== Clostridioides difficile ABC-type transport system, glycine betaine/carnitine/choline permease (opuCC) [Q18A95] ==

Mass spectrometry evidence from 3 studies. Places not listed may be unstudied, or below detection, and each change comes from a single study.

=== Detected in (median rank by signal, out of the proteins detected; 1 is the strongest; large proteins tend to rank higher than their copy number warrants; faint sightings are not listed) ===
cultured cells  no. 740 of 1500 (2 studies, 720 to 760)
cultured cells (Clostridioides difficile with Agathobacter rectalis)  no. 1100 of 1700 (1 study)

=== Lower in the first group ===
co-culture with Bifidobacterium longum (separated by transwell membrane, 10 h) vs monoculture [Clostridioides difficile ATCC 9689 cells grown in RCM medium in a transwell bottom chamber]: 2.3-fold (n=4)
co-culture with Agathobacter rectalis vs mono-culture [Clostridioides difficile 630 grown anaerobically in mGAM medium]: 1.8-fold (n=4)